# Rattus norvegicus Hsd3b – 3 beta-hydroxysteroid dehydrogenase/Delta 5-->4-isomerase type 2

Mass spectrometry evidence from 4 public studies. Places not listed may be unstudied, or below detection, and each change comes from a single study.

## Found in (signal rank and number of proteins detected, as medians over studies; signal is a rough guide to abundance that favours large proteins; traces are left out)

  ovary	rank 86 of 2400 (1 study)
  testis	rank 1300 of 2900 (3 studies, 660 to 1700)

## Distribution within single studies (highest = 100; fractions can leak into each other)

  testis 100